== Leishmania donovani LDBPK_090380 Heat shock protein HslVU, ATPase subunit HslU, putative ==

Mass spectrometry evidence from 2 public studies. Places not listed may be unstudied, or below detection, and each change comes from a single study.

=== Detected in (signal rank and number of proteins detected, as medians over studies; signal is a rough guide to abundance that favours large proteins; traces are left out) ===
- cultured cells — #890 of 5800 (2 studies, 860 to 930)
- axenic amastigotes — #770 of 2500 (1 study)

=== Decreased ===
- 48 h putrescine starvation vs putrescine-supplemented 0 h [Leishmania donovani ornithine decarboxylase deletion (del-odc) promastigotes]: 1.3x (n=3)